# prs (Ribose-phosphate pyrophosphokinase), Staphylococcus aureus

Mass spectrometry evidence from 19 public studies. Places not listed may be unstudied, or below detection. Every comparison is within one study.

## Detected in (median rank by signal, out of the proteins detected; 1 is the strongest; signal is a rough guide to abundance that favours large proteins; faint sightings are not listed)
cultured cells | rank 150 of 1300 (18 studies, middle half 120 to 180)

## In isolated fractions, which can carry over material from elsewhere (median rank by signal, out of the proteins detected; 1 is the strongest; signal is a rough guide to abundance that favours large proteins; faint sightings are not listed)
cultured cells, cell surface | rank 160 of 660 (2 studies)
cultured cells, culture medium | rank 380 of 1400 (1 study)

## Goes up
A549 cell infection environment vs TSB medium — ciprofloxacin-sensitive Staphylococcus aureus (strain NCTC 8325 background) — 1.6-fold (n=3)
growth on bovine serum vs growth on BHI — Staphylococcus aureus JE2 (MRSA) cultures grown on agar — 2-fold (n=5)
growth in milk vs growth on BHI — Staphylococcus aureus JE2 (MRSA) cultures grown on agar — 2.3-fold (n=5)
TiO2 nanotube surface vs plain 3D-printed titanium surface — Staphylococcus aureus NCTC 8325 bacteria adhered to 3D-printed Ti-6Al-4V ELI surfaces for 8 h — 1.5-fold (n=3)

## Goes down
500 µM 2,2-dipyridyl (6 h) vs untreated — Staphylococcus aureus USA300 LAC wild-type cells grown in TSB — 1.6-fold (n=3)
6 h vs 3 h of growth — secreted proteins from Staphylococcus aureus USA300 LAC cultures grown in TSB — 2.1-fold (n=4)
16 h vs 3 h of growth — secreted proteins from Staphylococcus aureus USA300 LAC cultures grown in TSB — 2.2-fold (n=4)